Title: JEQ12_003274 Uncharacterized protein in Ovis aries [A0A6P7EIG0]

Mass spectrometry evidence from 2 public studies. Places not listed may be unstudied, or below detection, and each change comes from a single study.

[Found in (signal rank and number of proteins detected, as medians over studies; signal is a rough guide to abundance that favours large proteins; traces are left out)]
• liver  #1300 of 4800 (1 study)

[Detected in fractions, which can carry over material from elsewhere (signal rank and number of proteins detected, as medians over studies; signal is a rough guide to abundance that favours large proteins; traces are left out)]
• amniotic epithelial cells, culture medium  #140 of 2400 (1 study)
• amniotic epithelial cells, microvesicle-depleted culture medium  #260 of 2100 (1 study)